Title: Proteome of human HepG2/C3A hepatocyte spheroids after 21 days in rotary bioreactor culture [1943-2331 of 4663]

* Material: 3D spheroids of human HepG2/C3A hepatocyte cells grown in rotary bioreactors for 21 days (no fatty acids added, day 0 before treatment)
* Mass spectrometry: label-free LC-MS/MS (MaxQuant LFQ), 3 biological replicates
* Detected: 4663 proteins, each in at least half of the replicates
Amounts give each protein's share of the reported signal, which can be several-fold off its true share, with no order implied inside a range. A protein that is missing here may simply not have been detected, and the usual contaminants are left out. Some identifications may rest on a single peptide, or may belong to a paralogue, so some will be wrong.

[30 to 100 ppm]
* AAR2
* AASDHPPT
* ABCF2
* ABHD12
* ABI1
* ACSS1
* ADH4
* ADNP
* ADPGK
* AGTRAP
* AGXT
* AHCTF1
* AHCYL1
* AK6
* AKAP8
* ALG2
* AP2S1
* APLP2
* ARID1A
* ARL3
* ARL6IP1
* ARL8B
* ARMT1
* ARPC5
* ARPP19
* ARSL
* ATE1
* ATP13A1
* ATP6V0A1
* ATP6V0D1
* ATP6V1H
* AUP1
* B2M
* BID
* BPHL
* BPNT2
* BTAF1
* C2orf72
* C6orf120
* CAMK2D
* CARS1
* CASP8
* CBX1
* CCDC124
* CD2BP2
* CD74
* CDC45
* CDKN2AIPNL
* CDS2
* CELF1
* CEP43
* CERS2
* CETN2
* CFL2
* CLIP1
* CLPB
* CLPP
* CLPTM1
* CMSS1
* COPG2
* COPS8
* COX20
* CPSF2
* CRAT
* CRNKL1
* CSK
* CSTF1
* CTCF
* CXADR
* CYP20A1
* DCPS
* DCTN4
* DDX41
* DHRS11
* DICER1
* DNAAF5
* DNAJB12
* DNAJC1
* ECE1
* EIF2AK2
* EIF2B3
* EIF2B5
* ELP2
* ELP3
* EMC7
* ERAL1
* ESPN
* ESYT2
* EXOSC4
* EXOSC8
* EXOSC9
* FAHD2A
* FAM136A
* FAM98A
* FBXO22
* FLII
* FN3K
* FNDC3A
* FNDC3B
* FTL
* GAPVD1
* GAS2
* GCC2
* GCDH
* GCHFR
* GEMIN4
* GFUS
* GGCT
* GHITM
* GLB1
* GLUL
* GMFB
* GMPPB
* GNA11
* GNB2
* GNE
* GNG5
* GOLGA3
* GOLGA5
* GRIPAP1
* GSTT1
* GTF3C4
* GTF3C5
* GYG1
* HEBP1
* HEBP2
* HELLS
* HEXA
* HIGD1A
* HLA-C
* HMBS
* HMOX1
* HNF4A
* HOOK1
* HPCAL1
* HSD17B2
* HSPBP1
* HSPG2
* HTATSF1
* HYPK
* ILK
* IMP3
* ISCU
* ISYNA1
* JMJD6
* KGD4
* KPNA4
* KRAS
* LAMTOR5
* LARP4
* LARS2
* LIG3
* LIMA1
* LLGL2
* LONP2
* LSM12
* LSM14B
* LSM3
* LSM4
* LSR
* MAGED2
* MAIP1
* MAOA
* MAP1B
* MAP2K1
* MAP2K3
* MCCC1
* MCTS1
* MEMO1
* METTL1
* MFAP1
* MFN2
* MGAT1
* MIA2
* MPDU1
* MRPL1
* MRPL11
* MRPL19
* MRPL40
* MRPL47
* MRPL53
* MRPL58
* MRPS16
* MRPS17
* MRPS34
* MRPS6
* MSI2
* MSMO1
* MT-ATP6
* MT-ATP8
* MT-ND5
* MTA2
* MYO18A
* MYO1E
* NAA25
* NAA50
* NAE1
* NAPG
* NCAPG
* NCEH1
* NDRG2
* NDUFA11
* NDUFA3
* NDUFA6
* NDUFB3
* NDUFB5
* NDUFB8
* NDUFC2
* NDUFS4
* NDUFV3
* NECAP2
* NEDD8
* NELFB
* NEU1
* NFU1
* NID1
* NIP7
* NOB1
* NOC3L
* NOC4L
* NOL6
* NOL7
* NOP16
* NOP9
* NPC1
* NPC2
* NPTN
* NRDC
* NT5C2
* NTMT1
* NUDCD2
* NUP35
* OCIAD1
* OGT
* OPLAH
* OSBPL8
* OSTF1
* P3H1
* P4HA2
* PAF1
* PBDC1
* PBK
* PDF
* PFDN1
* PFN2
* PHF5A
* PICALM
* PIH1D1
* PIN1
* PIN4
* PKP2
* PKP3
* PLA2G15
* PLOD3
* PNO1
* PPP1CB
* PPP1CC
* PPP1R14B
* PPP1R2
* PPP2R5D
* PPP4R2
* PPP6R2
* PPP6R3
* PPT1
* PRKACA
* PRPF3
* PRPF31
* PSAP
* PSME4
* PSMF1
* PSMG1
* PUM3
* PURA
* PWP1
* QSOX2
* RAB3GAP1
* RAB3GAP2
* RAB4A
* RAB8A
* RABL6
* RAP1GDS1
* RBBP6
* RBM15
* RBM27
* RDH10
* RFC2
* RFC3
* RHOT2
* RMDN3
* RMND1
* RNF40
* RPE
* RTCA
* RUFY1
* S100A13
* SAFB2
* SCAMP3
* SCCPDH
* SCO2
* SDC4
* SEC11A
* SEH1L
* SF3A2
* SIGMAR1
* SIN3A
* SKIC3
* SLC12A4
* SLC25A4
* SLC29A1
* SLC30A1
* SLC4A1AP
* SLC5A6
* SMARCD2
* SMARCE1
* SMNDC1
* SMPD4
* SMYD5
* SORBS1
* SORT1
* SPCS1
* SPTLC1
* SQSTM1
* SRPK2
* ST6GAL1
* STK24
* STK39
* STUB1
* STX7
* STXBP2
* STXBP4
* SUMF2
* SYAP1
* SYPL1
* TACC2
* TAF15
* TBCE
* TCAF1
* TESC
* THOC5
* TIMM8A
* TIMM9
* TMEM205
* TMEM256
* TMEM263
* TMEM87A
* TMT1B
* TNPO2
* TNS3
* TOP2B
* TP53I3
* TPD52
* TPM1
* TPP1
* TPX2
* TRA2A
* TRIP13
* TRMT1
* TRUB1
* TSG101
* TYMS
* UBA3
* UBA5
* UBAP2
* UBE2V1
* UBE2Z
* UBE3A
* UNC45A
* UQCC1
* UQCC2
* UQCRH
* UQCRQ
* USP11
* USP24
* UTP18
* VARS2
* VRK1
* WASHC2A
* WDFY1
* WDR5
* WFS1
* YAP1
* YARS2
* YRDC
* YTHDC1
* ZC3H18
* ZCCHC8
* ZPR1
* ZRANB2
* ZW10